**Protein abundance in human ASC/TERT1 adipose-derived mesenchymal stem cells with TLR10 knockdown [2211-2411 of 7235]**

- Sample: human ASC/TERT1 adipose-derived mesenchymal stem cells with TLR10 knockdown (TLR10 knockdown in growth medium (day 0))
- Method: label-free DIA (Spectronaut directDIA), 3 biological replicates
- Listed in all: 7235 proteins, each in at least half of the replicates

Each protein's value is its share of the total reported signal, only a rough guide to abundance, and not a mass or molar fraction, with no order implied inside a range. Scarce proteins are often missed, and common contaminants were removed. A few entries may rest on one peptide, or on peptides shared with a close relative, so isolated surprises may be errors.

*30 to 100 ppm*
- ACACA
- ACAP2
- ACTR10
- ACTR1B
- AGPAT5
- ARAP1
- ARHGEF2
- ARLN
- ASCC2
- ATF1
- ATP10B
- BAG6
- BICRA
- BLOC1S1
- BROX
- BZW2
- CBFB
- CBLL1
- CCDC25
- CCDC6
- CCDC93
- CD46
- CDC34
- CDC42BPA
- CDC42EP5
- CDK11A
- CEBPB
- CEBPZ
- CHID1
- CHLSN
- CLMP
- CLPP
- CLPTM1
- CLPX
- CNOT10
- CNOT2
- CNPY3
- CNPY4
- COL12A1
- COL18A1
- CPSF4
- CRELD1
- CRYBG1
- CRYZL1
- CSTF2T
- CSTF3
- DECR2
- DHCR24
- DHRS1
- DHX38
- DNAJC19
- DNAJC7
- EIF2B4
- ENAH
- EXOSC6
- FAM114A2
- FAM50A
- FAM91A1
- FIS1
- FLOT1
- FLYWCH2
- FTH1
- FTL
- FTO
- GAPVD1
- GATD3
- GBP1
- GIGYF2
- GOLGA4
- GOLGB1
- GRSF1
- GSDMD
- H1-10
- H3-7
- H3C1
- HAT1
- HGH1
- HK2
- HNRNPH2
- HS1BP3
- HSPBP1
- ITSN1
- KDELR3
- KIFBP
- LACTB
- LACTB2
- LIMD1
- LRRFIP1
- LUC7L
- LYPLA2
- MAPK14
- MED19
- MIA3
- MIEN1
- MINPP1
- MPRIP
- MRPL1
- MRPS9
- MT1E
- MTX2
- MXRA7
- MXRA8
- MYO1D
- MYO5A
- MYO9B
- MYOM1
- NAA10
- NDUFA12
- NDUFB3
- NHERF1
- NIBAN1
- NT5DC2
- NUP107
- NUP160
- ODR4
- OPLAH
- OSBPL8
- PAK1IP1
- PDXP
- PEF1
- PHYKPL
- PISD
- PITPNA
- PLEKHO2
- POLR1C
- POLR1D
- POLR2C
- PPCS
- PREB
- PRPS2
- PSME3
- PSMF1
- PYCARD
- QNG1
- RAB23
- RAB29
- RAB3GAP1
- RAP1A
- RFLNB
- RHOT1
- RNF126
- RPRD1B
- RPS26
- RRP9
- SELENOH
- SEMA4C
- SERPINB9
- SETD7
- SH3GLB2
- SHC1
- SLC25A11
- SLC43A3
- SNRPD1
- SNX8
- SPR
- SPRYD4
- SQOR
- SREK1
- SRRM1
- SRSF10
- STAU1
- STK3
- STXBP5
- SUMF1
- SUN2
- TARS2
- TBK1
- TCIRG1
- TECR
- THNSL1
- TIMM21
- TIMP1
- TLN2
- TMEM11
- TMEM126A
- TMEM245
- TNFRSF10B
- TOMM22
- TRA2B
- TRPV2
- TSN
- TUBA4A
- TUBB4A
- UACA
- UBA3
- UBE2V2
- UBL4A
- UBLCP1
- USP24
- VAMP3
- VPS16
- VPS51
- WASHC3
- WDR3
- XRCC1
- YKT6
- YLPM1
- ZFYVE19
- ZNF326
- ZNRD2
- ZPR1